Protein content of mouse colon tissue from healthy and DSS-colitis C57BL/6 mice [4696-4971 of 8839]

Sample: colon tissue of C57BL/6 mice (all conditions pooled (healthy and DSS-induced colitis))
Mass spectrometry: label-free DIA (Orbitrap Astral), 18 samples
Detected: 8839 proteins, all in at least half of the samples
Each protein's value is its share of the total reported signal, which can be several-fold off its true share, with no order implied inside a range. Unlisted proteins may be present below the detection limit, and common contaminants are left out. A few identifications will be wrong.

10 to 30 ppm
Abcf3
Abhd13
Abhd5
Ace
Afg1l
Aifm2
Amacr
Apbb1ip
Apobec2
Aptx
Arfgef3
Arhgap12
Arhgef5
Arl6ip6
Armh3
Arsa
Atg4b
Atp12a
Atp8b3
Atxn3
Bcl2l1
C5
Ca12
Cadm3
Casp2
Cc2d1a
Ccny
Cd93
Cdc26
Cfd
Chd6
Chid1
Chmp4c
Chpt1
Chuk
Clec10a
Coq8b
Crnkl1
Cttnbp2nl
Dcaf1
Dcaf7
Ddx3y
Derl2
Derl3
Dgat1
Dhx8
Dido1
Dnajc1
Dnlz
Dock4
Dpp8
Dpyd
Dpysl4
Dyrk1a
Ece1
Eef1akmt1
Eef1akmt2
Efnb2
Egfr
Egln1
Elf3
Elmod2
Elp2
Enpp4
Entpd4
Entpd6
Epdr1
Ephb3
Ero1b
Etnk1
Eya3
F8
F9
Fam110a
Fam91a1
Farp2
Fastkd2
Fcgr4
Fn3krp
Fndc3b
Foxp1
Frmd4b
Fyb1
Gatm
Gcc1
Gde1
Get4
Gnb4
Golga7
Gorasp1
Gpx7
Grp
Gtf3c5
H2ax
Hacd2
Hint3
Hoxb13
Hscb
Inppl1
Ints4
Ints5
Itgb6
Kcnma1
Kct2
Kiaa0513
Kif15
Kyat3
Lemd3
Leo1
Lig3
Lmcd1
Lonp2
Loxl1
Lpcat4
Lrrc8a
Lsm1
Ltn1
Lysmd2
Maco1
Man2c1
Map6
Med1
Mettl13
Mfap5
Mgat5
Mier1
Mprip
Mrc2
Mrpl27
Mrtfb
Mtfp1
Mtfr1l
Mthfs
Mtres1
Myh6
Myo1f
Naa30
Nadk
Nars2
Nccrp1
Nefl
Nop16
Nos2
Nosip
Noxa1
Nrf1
Nubp1
Nup43
Nusap1
Ogfod1
Ogfod3
Otud6b
Oxr1
P03977 (Ig kappa chain V-III region 50S10.1)
Parp10
Pars2
Pcp4
Pcsk1
Pdk2
Pgpep1
Phf6
Pik3r4
Pip4p1
Pla2g10
Plcb1
Plek
Plxna1
Polr2k
Ppcdc
Ppfia2
Prdm10
Procr
Pten
Ptges
Ptprd
Pwp2
Pyhin1
Q80WR5 (UPF0688 protein C1orf174 homolog)
Q9D7E4 (UPF0449 protein C19orf25 homolog)
Q9D937 (Uncharacterized protein C11orf98 homolog)
Rab11a
Rab23
Rasa3
Rassf6
Rbm4
Rexo4
Rhbdd2
Riox2
Rmdn3
Rnf31
Rwdd1
Sash1
Sdcbp
Sdcbp2
Sema4g
Sgpp1
Sh3d19
Siae
Slc25a15
Slc25a46
Slc30a1
Slc6a6
Slc8a1
Slc9a8
Smap1
Smarcd3
Smn1
Smug1
Snx7
Sparcl1
Spast
Spg21
Spidr
St3gal3
Stam2
Stard3nl
Stau1
Steap4
Stk3
Svs4
Swi5
Syn1
Syp
Tars3
Tbc1d9b
Tcea3
Tcp11l2
Tecpr1
Tefm
Tex10
Tkfc
Tmem106b
Tmem176b
Tmem259
Tmem63b
Tmlhe
Toe1
Tom1l1
Top3b
Tor3a
Tpcn1
Tprg1l
Trappc2l
Trappc9
Triap1
Trim26
Trim32
Trmt6
Tusc2
Tvp23b
Uaca
Ube2g1
Ubp1
Ubr1
Ubr5
Ubr7
Uck1
Uhrf2
Unc119b
Uqcc6
Usp39
Utp3
Utp4
Uvrag
Vps26c
Vps41
Vwa1
Wdr20
Wdr33
Wwp2
Yipf5
Ythdc1
Zbtb7a
Zc3h13
Zc3h14
Znf593